Title: NCU01665 – KH domain-containing protein, Neurospora crassa [V5IQ47]

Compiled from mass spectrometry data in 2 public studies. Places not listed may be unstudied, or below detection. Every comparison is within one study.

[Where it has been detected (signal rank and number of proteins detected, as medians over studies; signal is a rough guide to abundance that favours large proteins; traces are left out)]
• mycelium — rank 1100 of 3600 (1 study)
• conidia — rank 1300 of 3600 (1 study)
• cultured cells — rank 1600 of 3600 (1 study)